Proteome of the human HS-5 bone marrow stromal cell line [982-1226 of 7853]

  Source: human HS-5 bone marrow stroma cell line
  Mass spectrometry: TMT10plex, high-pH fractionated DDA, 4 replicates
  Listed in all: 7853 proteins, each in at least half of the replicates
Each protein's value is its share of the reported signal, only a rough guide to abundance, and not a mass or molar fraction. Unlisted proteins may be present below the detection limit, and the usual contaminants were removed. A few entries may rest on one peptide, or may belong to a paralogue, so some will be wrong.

982. Ubiquitin-protein ligase E3A (UBE3A) [Q05086] [250 ppm]
983. RUN and FYVE domain-containing protein 1 (RUFY1) [Q96T51] [250 ppm]
984. Syntaxin-binding protein 1 (STXBP1) [P61764] [250 ppm]
985. Protein kinase C and casein kinase substrate in neurons protein 2 (PACSIN2) [Q9UNF0] [250 ppm]
986. Apoptosis-inducing factor 1, mitochondrial (AIFM1) [O95831] [250 ppm]
987. 26S proteasome non-ATPase regulatory subunit 14 (PSMD14) [O00487] [250 ppm]
988. Nuclear protein localization protein 4 homolog (NPLOC4) [Q8TAT6] [250 ppm]
989. U4/U6 small nuclear ribonucleoprotein Prp3 (PRPF3) [O43395] [250 ppm]
990. Phosphoserine aminotransferase (PSAT1) [Q9Y617] [250 ppm]
991. UBX domain-containing protein 4 (UBXN4) [Q92575] [250 ppm]
992. Nuclear pore complex protein Nup50 (NUP50) [Q9UKX7] [250 ppm]
993. Copine-1 (CPNE1) [B0QZ18] [250 ppm]
994. Proteasome subunit beta type-7 (PSMB7) [Q99436] [250 ppm]
995. S-adenosylmethionine synthase isoform type-2 (MAT2A) [P31153] [250 ppm]
996. High mobility group protein HMG-I/HMG-Y (HMGA1) [P17096] [250 ppm]
997. Pyruvate dehydrogenase E1 component subunit alpha, somatic form, mitochondrial (PDHA1) [P08559] [250 ppm]
998. Acetyl-CoA carboxylase 1 (ACACA) [Q13085] [250 ppm]
999. Rab GTPase-activating protein 1 (RABGAP1) [Q9Y3P9] [250 ppm]
1000. Signal transducer and activator of transcription 6 (STAT6) [P42226] [250 ppm]
1001. PDZ and LIM domain protein 4 (PDLIM4) [P50479] [250 ppm]
1002. Proteasome activator complex subunit 1 (PSME1) [Q06323] [240 ppm]
1003. Erlin-2 (ERLIN2) [E5RHW4] [240 ppm]
1004. Ras-related protein Rab-14 (RAB14) [P61106] [240 ppm]
1005. ERO1-like protein alpha (ERO1A) [Q96HE7] [240 ppm]
1006. GTPase-activating protein and VPS9 domain-containing protein 1 (GAPVD1) [B0QZ65] [240 ppm]
1007. SWI/SNF-related matrix-associated actin-dependent regulator of chromatin subfamily A member 5 (SMARCA5) [O60264] [240 ppm]
1008. MTHFD1L protein (MTHFD1L) [B7ZM99] [240 ppm]
1009. Rho GTPase-activating protein 18 (ARHGAP18) [Q8N392] [240 ppm]
1010. Tumor protein D54 (TPD52L2) [O43399] [240 ppm]
1011. Arginine and glutamate-rich protein 1 (ARGLU1) [Q9NWB6] [240 ppm]
1012. Cleavage and polyadenylation specificity factor subunit 6 (CPSF6) [Q16630] [240 ppm]
1013. EH domain-binding protein 1-like protein 1 (EHBP1L1) [Q8N3D4] [240 ppm]
1014. Flavin reductase (NADPH) (BLVRB) [P30043] [240 ppm]
1015. Integrin beta-5 (ITGB5) [P18084] [240 ppm]
1016. Integrin alpha-2 (ITGA2) [E7ESP4] [240 ppm]
1017. Protein PRRC1 (PRRC1) [Q96M27] [240 ppm]
1018. Ribosome biogenesis protein BMS1 homolog (BMS1) [Q14692] [240 ppm]
1019. Nesprin-2 (SYNE2) [Q8WXH0] [240 ppm]
1020. Endoplasmic reticulum aminopeptidase 1 (ERAP1) [Q9NZ08] [240 ppm]
1021. Nuclear factor NF-kappa-B p100 subunit (NFKB2) [Q00653] [240 ppm]
1022. Ras suppressor protein 1 (RSU1) [Q15404] [240 ppm]
1023. Succinate--CoA ligase [ADP-forming] subunit beta, mitochondrial (SUCLA2) [Q9P2R7] [240 ppm]
1024. GTP:AMP phosphotransferase AK3, mitochondrial (AK3) [Q9UIJ7] [240 ppm]
1025. Actin-related protein 2/3 complex subunit 3 (ARPC3) [O15145] [240 ppm]
1026. Lysosome membrane protein 2 (SCARB2) [Q14108] [240 ppm]
1027. Ras-related protein Rab-1B (RAB1B) [Q9H0U4] [240 ppm]
1028. Constitutive coactivator of PPAR-gamma-like protein 1 (FAM120A) [Q9NZB2] [240 ppm]
1029. Serine/threonine-protein kinase PRP4 homolog (PRP4K) [Q13523] [240 ppm]
1030. ATP-dependent RNA helicase DDX42 (DDX42) [Q86XP3] [240 ppm]
1031. Nucleolar complex protein 2 homolog (NOC2L) [Q9Y3T9] [240 ppm]
1032. Transcription factor BTF3 (BTF3) [P20290] [240 ppm]
1033. WD repeat-containing protein 44 (WDR44) [Q5JSH3] [240 ppm]
1034. Guanine nucleotide-binding protein-like 1 (GNL1) [P36915] [240 ppm]
1035. [F-actin]-monooxygenase MICAL3 (MICAL3) [Q7RTP6] [240 ppm]
1036. Telomere-associated protein RIF1 (RIF1) [Q5UIP0] [240 ppm]
1037. Long-chain-fatty-acid--CoA ligase 4 (ACSL4) [O60488] [240 ppm]
1038. Serine/threonine-protein kinase N2 (PKN2) [Q16513] [240 ppm]
1039. Host cell factor 1 (HCFC1) [P51610] [240 ppm]
1040. Neprilysin (MME) [P08473] [240 ppm]
1041. Protein DEK (DEK) [D6RDA2] [240 ppm]
1042. Cathepsin B (CTSB) [P07858] [240 ppm]
1043. U4/U6.U5 tri-snRNP-associated protein 1 (SART1) [O43290] [240 ppm]
1044. Cold-inducible RNA-binding protein (CIRBP) [Q14011] [240 ppm]
1045. Myosin-10 (MYH10) [P35580] [240 ppm]
1046. Golgi-associated PDZ and coiled-coil motif-containing protein (GOPC) [Q9HD26] [240 ppm]
1047. RNA cytosine C(5)-methyltransferase NSUN2 (NSUN2) [Q08J23] [240 ppm]
1048. Disabled homolog 2 (DAB2) [P98082] [240 ppm]
1049. Cytoplasmic dynein 1 light intermediate chain 2 (DYNC1LI2) [O43237] [240 ppm]
1050. Actin, alpha cardiac muscle 1 (ACTC1) [P68032] [240 ppm]
1051. Nucleolar transcription factor 1 (UBTF) [P17480] [240 ppm]
1052. Gamma-glutamyl hydrolase (GGH) [Q92820] [240 ppm]
1053. KN motif and ankyrin repeat domain-containing protein 2 (KANK2) [Q63ZY3] [240 ppm]
1054. Optineurin (OPTN) [Q96CV9] [240 ppm]
1055. Proteasome activator complex subunit 2 (PSME2) [A0A087X1Z3] [240 ppm]
1056. Death-inducer obliterator 1 (DIDO1) [Q9BTC0] [230 ppm]
1057. Protein SGT1 homolog (SUGT1) [Q9Y2Z0] [230 ppm]
1058. Coiled-coil domain-containing protein 93 (CCDC93) [F8W9X7] [230 ppm]
1059. Sister chromatid cohesion protein PDS5 homolog A (PDS5A) [Q29RF7] [230 ppm]
1060. Tubulin-specific chaperone E (TBCE) [Q15813] [230 ppm]
1061. Protein ELYS (AHCTF1) [Q8WYP5] [230 ppm]
1062. Enoyl-CoA delta isomerase 2, mitochondrial (ECI2) [A0A0C4DGA2] [230 ppm]
1063. Leupaxin (LPXN) [O60711] [230 ppm]
1064. HEAT repeat-containing protein 1 (HEATR1) [Q9H583] [230 ppm]
1065. Isovaleryl-CoA dehydrogenase, mitochondrial (IVD) [A0A0A0MT83] [230 ppm]
1066. Endoplasmic reticulum-Golgi intermediate compartment protein 3 (ERGIC3) [Q9Y282] [230 ppm]
1067. 1-phosphatidylinositol 4,5-bisphosphate phosphodiesterase gamma-1 (PLCG1) [P19174] [230 ppm]
1068. Probable ATP-dependent RNA helicase DDX6 (DDX6) [P26196] [230 ppm]
1069. CD109 antigen (CD109) [Q6YHK3] [230 ppm]
1070. Chromobox protein homolog 5 (CBX5) [P45973] [230 ppm]
1071. Protein arginine N-methyltransferase 5 (PRMT5) [O14744] [230 ppm]
1072. Apoptosis inhibitor 5 (API5) [Q9BZZ5] [230 ppm]
1073. Serine beta-lactamase-like protein LACTB, mitochondrial (LACTB) [P83111] [230 ppm]
1074. Purine nucleoside phosphorylase (PNP) [P00491] [230 ppm]
1075. Zinc phosphodiesterase ELAC protein 2 (ELAC2) [Q9BQ52] [230 ppm]
1076. Ectopic P granules protein 5 homolog (EPG5) [Q9HCE0] [230 ppm]
1077. Protein MON2 homolog (MON2) [Q7Z3U7] [230 ppm]
1078. Lysosomal protective protein (CTSA) [P10619] [230 ppm]
1079. Ornithine aminotransferase, mitochondrial (OAT) [P04181] [230 ppm]
1080. Sterol-4-alpha-carboxylate 3-dehydrogenase, decarboxylating (NSDHL) [Q15738] [230 ppm]
1081. Protein bicaudal D homolog 2 (BICD2) [Q8TD16] [230 ppm]
1082. Sideroflexin (SFXN3) [A0A0A0MS41] [230 ppm]
1083. Apolipoprotein L2 (APOL2) [J3KQL8] [230 ppm]
1084. Protein S100-A6 (S100A6) [P06703] [230 ppm]
1085. Complex I assembly factor ACAD9, mitochondrial (ACAD9) [Q9H845] [230 ppm]
1086. EF-hand domain-containing protein D2 (EFHD2) [Q96C19] [230 ppm]
1087. Prothymosin alpha (PTMA) [P06454] [230 ppm]
1088. Ankyrin repeat and LEM domain-containing protein 2 (ANKLE2) [Q86XL3] [230 ppm]
1089. Transcription elongation factor SPT5 (SUPT5H) [O00267] [230 ppm]
1090. SUMO-activating enzyme subunit 1 (SAE1) [Q9UBE0] [230 ppm]
1091. Epididymal secretory protein E1 (NPC2) [E7EMS2] [230 ppm]
1092. Prostaglandin E synthase 3 (PTGES3) [Q15185] [230 ppm]
1093. Alpha-(1,6)-fucosyltransferase (FUT8) [Q9BYC5] [230 ppm]
1094. Pericentriolar material 1 protein (PCM1) [Q15154] [230 ppm]
1095. Acylamino-acid-releasing enzyme (APEH) [C9JIF9] [230 ppm]
1096. Schlafen family member 5 (SLFN5) [Q08AF3] [230 ppm]
1097. Glyoxalase domain-containing protein 4 (GLOD4) [Q9HC38] [230 ppm]
1098. Pescadillo homolog (PES1) [B5MCF9] [230 ppm]
1099. Mitochondrial adenyl nucleotide antiporter SLC25A24 (SLC25A24) [Q6NUK1] [230 ppm]
1100. Histone H1.10 (H1-10) [Q92522] [230 ppm]
1101. SH3 and PX domain-containing protein 2B (SH3PXD2B) [A1X283] [230 ppm]
1102. Peroxiredoxin-6 (PRDX6) [P30041] [230 ppm]
1103. Peptidyl-prolyl cis-trans isomerase FKBP3 (FKBP3) [Q00688] [230 ppm]
1104. Protein TFG (TFG) [Q92734] [230 ppm]
1105. Disintegrin and metalloproteinase domain-containing protein 9 (ADAM9) [Q13443] [230 ppm]
1106. Fibronectin type-III domain-containing protein 3A (FNDC3A) [Q9Y2H6] [230 ppm]
1107. FYVE and coiled-coil domain-containing protein 1 (FYCO1) [Q9BQS8] [230 ppm]
1108. Perilipin-2 (PLIN2) [Q99541] [220 ppm]
1109. Copine-3 (CPNE3) [O75131] [220 ppm]
1110. Probable glutathione peroxidase 8 (GPX8) [Q8TED1] [220 ppm]
1111. Mitochondrial import inner membrane translocase subunit TIM44 (TIMM44) [O43615] [220 ppm]
1112. Neurolysin, mitochondrial (NLN) [Q9BYT8] [220 ppm]
1113. Signal transducer and activator of transcription 3 (STAT3) [P40763] [220 ppm]
1114. Dipeptidyl peptidase 3 (DPP3) [G3V180] [220 ppm]
1115. SH3 domain-binding protein 4 (SH3BP4) [Q9P0V3] [220 ppm]
1116. E3 ubiquitin-protein ligase listerin (LTN1) [O94822] [220 ppm]
1117. SWI/SNF-related matrix-associated actin-dependent regulator of chromatin subfamily A member 2 (SMARCA2) [P51531] [220 ppm]
1118. Dedicator of cytokinesis protein 1 (DOCK1) [A0A096LNH6] [220 ppm]
1119. Histone deacetylase 2 (HDAC2) [Q92769] [220 ppm]
1120. NADP-dependent malic enzyme (ME1) [P48163] [220 ppm]
1121. 3-hydroxyisobutyryl-CoA hydrolase, mitochondrial (HIBCH) [A0A087WXI1] [220 ppm]
1122. Pre-mRNA-processing factor 40 homolog A (PRPF40A) [O75400] [220 ppm]
1123. Condensin complex subunit 3 (NCAPG) [Q9BPX3] [220 ppm]
1124. Polypyrimidine tract-binding protein 1 (PTBP1) [A0A0U1RRM4] [220 ppm]
1125. Actin-like protein 6A (ACTL6A) [O96019] [220 ppm]
1126. Carboxypeptidase D (CPD) [O75976] [220 ppm]
1127. Disks large-associated protein 5 (DLGAP5) [Q15398] [220 ppm]
1128. Dynactin subunit 3 (DCTN3) [O75935] [220 ppm]
1129. Transcription elongation regulator 1 (TCERG1) [O14776] [220 ppm]
1130. CLIP-associating protein 1 (CLASP1) [F8WA11] [220 ppm]
1131. Mitochondrial proton/calcium exchanger protein (LETM1) [O95202] [220 ppm]
1132. Splicing factor U2AF 35 kDa subunit-like protein (P0DN76) [220 ppm]
1133. Elongator complex protein 1 (ELP1) [O95163] [220 ppm]
1134. Heterogeneous nuclear ribonucleoprotein H3 (HNRNPH3) [P31942] [220 ppm]
1135. E3 ubiquitin-protein ligase BRE1A (RNF20) [Q5VTR2] [220 ppm]
1136. E3 ubiquitin-protein ligase BRE1B (RNF40) [O75150] [220 ppm]
1137. Prefoldin subunit 3 (VBP1) [P61758] [220 ppm]
1138. RNA-binding protein Raly (RALY) [Q9UKM9] [220 ppm]
1139. Small ribosomal subunit protein uS12 (RPS23) [P62266] [220 ppm]
1140. General transcription factor 3C polypeptide 1 (GTF3C1) [Q12789] [220 ppm]
1141. Ataxin-2-like protein (ATXN2L) [H3BUF6] [220 ppm]
1142. Endophilin-B1 (SH3GLB1) [Q9Y371] [220 ppm]
1143. Synaptic vesicle membrane protein VAT-1 homolog (VAT1) [Q99536] [220 ppm]
1144. NADH dehydrogenase [ubiquinone] 1 alpha subcomplex subunit 10, mitochondrial (NDUFA10) [A0A087WXC5] [220 ppm]
1145. Epidermal growth factor receptor substrate 15-like 1 (EPS15L1) [Q9UBC2] [220 ppm]
1146. Glutathione peroxidase (GPX4) [A0A087WT12] [220 ppm]
1147. Nucleolar GTP-binding protein 2 (GNL2) [Q13823] [220 ppm]
1148. SPATS2-like protein (SPATS2L) [Q9NUQ6] [220 ppm]
1149. Mannosyl-oligosaccharide glucosidase (MOGS) [Q13724] [220 ppm]
1150. GPI ethanolamine phosphate transferase 2, catalytic subunit (PIGG) [Q5H8A4] [220 ppm]
1151. Nucleoporin NUP188 (NUP188) [Q5SRE5] [220 ppm]
1152. FMR1-interacting protein NUFIP2 (NUFIP2) [Q7Z417] [220 ppm]
1153. Heterogeneous nuclear ribonucleoprotein D-like (HNRNPDL) [A0A087WUK2] [220 ppm]
1154. Centrosome-associated protein CEP250 (CEP250) [Q9BV73] [220 ppm]
1155. Poly(rC)-binding protein 1 (PCBP1) [Q15365] [220 ppm]
1156. N-alpha-acetyltransferase 25, NatB auxiliary subunit (NAA25) [Q14CX7] [220 ppm]
1157. Sodium/potassium-transporting ATPase subunit beta-3 (ATP1B3) [P54709] [220 ppm]
1158. 28 kDa heat- and acid-stable phosphoprotein (PDAP1) [Q13442] [220 ppm]
1159. Intersectin-1 (ITSN1) [Q15811] [220 ppm]
1160. Signal transducing adapter molecule 2 (STAM2) [O75886] [220 ppm]
1161. AMP deaminase 2 (AMPD2) [H0Y360] [220 ppm]
1162. Thioredoxin-dependent peroxide reductase, mitochondrial (PRDX3) [P30048] [220 ppm]
1163. Protein Red (IK) [Q13123] [220 ppm]
1164. Bleomycin hydrolase (BLMH) [Q13867] [210 ppm]
1165. Calpain small subunit 1 (CAPNS1) [A0A0C4DGQ5] [210 ppm]
1166. Tubulin beta-6 chain (TUBB6) [Q9BUF5] [210 ppm]
1167. Cytosolic acyl coenzyme A thioester hydrolase (ACOT7) [O00154] [210 ppm]
1168. Exosome complex component 10 (EXOSC10) [Q01780] [210 ppm]
1169. AP-1 complex subunit mu-1 (AP1M1) [Q9BXS5] [210 ppm]
1170. RNA helicase aquarius (AQR) [O60306] [210 ppm]
1171. KH domain-containing, RNA-binding, signal transduction-associated protein 1 (KHDRBS1) [Q07666] [210 ppm]
1172. Rho guanine nucleotide exchange factor 1 (ARHGEF1) [M0QZR4] [210 ppm]
1173. A-kinase anchor protein 12 (AKAP12) [Q02952] [210 ppm]
1174. 2-oxoglutarate dehydrogenase, mitochondrial (OGDH) [A0A0D9SFS3] [210 ppm]
1175. Serine--tRNA ligase, cytoplasmic (SARS) [Q5T5C7] [210 ppm]
1176. Eukaryotic translation initiation factor 5A (EIF5A) [I3L397] [210 ppm]
1177. Actin-related protein 2/3 complex subunit 1A (ARPC1A) [Q92747] [210 ppm]
1178. Transmembrane 9 superfamily member 3 (TM9SF3) [Q9HD45] [210 ppm]
1179. All-trans-retinol 13,14-reductase (RETSAT) [Q6NUM9] [210 ppm]
1180. Inactive tyrosine-protein kinase PEAK1 (PEAK1) [Q9H792] [210 ppm]
1181. CCAAT/enhancer-binding protein zeta (CEBPZ) [Q03701] [210 ppm]
1182. E3 ubiquitin-protein ligase UBR5 (UBR5) [O95071] [210 ppm]
1183. Arf-GAP with coiled-coil, ANK repeat and PH domain-containing protein 2 (ACAP2) [Q15057] [210 ppm]
1184. Membrane-bound acylglycerophosphatidylinositol O-acyltransferase MBOAT7 (MBOAT7) [Q96N66] [210 ppm]
1185. Protein transport protein Sec61 subunit alpha isoform 1 (SEC61A1) [B4DR61] [210 ppm]
1186. Very-long-chain 3-oxoacyl-CoA reductase (HSD17B12) [Q53GQ0] [210 ppm]
1187. Adenylate kinase 2, mitochondrial (AK2) [P54819] [210 ppm]
1188. RNA-binding protein 12 (RBM12) [Q9NTZ6] [210 ppm]
1189. Signal-induced proliferation-associated 1-like protein 1 (SIPA1L1) [O43166] [210 ppm]
1190. Signal recognition particle receptor subunit beta (SRPRB) [Q9Y5M8] [210 ppm]
1191. Mitochondrial import receptor subunit TOM34 (TOMM34) [Q15785] [210 ppm]
1192. Integrin alpha-5 (ITGA5) [P08648] [210 ppm]
1193. Rho GTPase-activating protein 1 (ARHGAP1) [Q07960] [210 ppm]
1194. GRIP1-associated protein 1 (GRIPAP1) [Q4V328] [210 ppm]
1195. Voltage-dependent calcium channel subunit alpha-2/delta-1 (CACNA2D1) [P54289] [210 ppm]
1196. Eukaryotic peptide chain release factor GTP-binding subunit ERF3A (GSPT1) [P15170] [210 ppm]
1197. NADH dehydrogenase [ubiquinone] 1 alpha subcomplex subunit 9, mitochondrial (NDUFA9) [Q16795] [210 ppm]
1198. Transcription elongation factor SPT6 (SUPT6H) [Q7KZ85] [210 ppm]
1199. GRB10-interacting GYF protein 2 (GIGYF2) [Q6Y7W6] [210 ppm]
1200. Cell division control protein 42 homolog (CDC42) [P60953] [210 ppm]
1201. ADP-ribosylation factor 4 (ARF4) [P18085] [210 ppm]
1202. Serine/threonine-protein kinase MRCK alpha (CDC42BPA) [A0A0A0MRJ0] [210 ppm]
1203. Lipoma-preferred partner (LPP) [A0A087WZF1] [210 ppm]
1204. Multifunctional protein ADE2 (PAICS) [E9PBS1] [210 ppm]
1205. Heterogeneous nuclear ribonucleoprotein F (HNRNPF) [P52597] [210 ppm]
1206. Lysyl oxidase homolog 2 (LOXL2) [Q9Y4K0] [210 ppm]
1207. Mitogen-activated protein kinase kinase kinase kinase 4 (MAP4K4) [E7EN19] [210 ppm]
1208. Magnesium transporter protein 1 (MAGT1) [A0A087WU53] [210 ppm]
1209. Complement C4-A (C4A) [A0A0G2JPR0] [210 ppm]
1210. Vacuolar protein sorting-associated protein 29 (VPS29) [F8VXU5] [210 ppm]
1211. Switch-associated protein 70 (SWAP70) [Q9UH65] [210 ppm]
1212. Cartilage-associated protein (CRTAP) [O75718] [210 ppm]
1213. Calcium/calmodulin-dependent protein kinase type II subunit delta (CAMK2D) [Q13557] [210 ppm]
1214. SCY1-like protein 2 (SCYL2) [A0A0U1RQQ9] [200 ppm]
1215. Aminopeptidase B (RNPEP) [H7C2T3] [200 ppm]
1216. Xaa-Pro dipeptidase (PEPD) [P12955] [200 ppm]
1217. Gem-associated protein 4 (GEMIN4) [I3L2C7] [200 ppm]
1218. Synaptobrevin homolog YKT6 (YKT6) [O15498] [200 ppm]
1219. Syntaxin-binding protein 3 (STXBP3) [O00186] [200 ppm]
1220. Semaphorin-7A (SEMA7A) [O75326] [200 ppm]
1221. FAS-associated factor 2 (FAF2) [Q96CS3] [200 ppm]
1222. PHD finger protein 3 (PHF3) [Q92576] [200 ppm]
1223. 2,4-dienoyl-CoA reductase [(3E)-enoyl-CoA-producing], mitochondrial (DECR1) [Q16698] [200 ppm]
1224. Cell division cycle 5-like protein (CDC5L) [Q99459] [200 ppm]
1225. Aldehyde dehydrogenase X, mitochondrial (ALDH1B1) [A0A0U1RQK9] [200 ppm]
1226. Cdc42-interacting protein 4 (TRIP10) [Q15642] [200 ppm]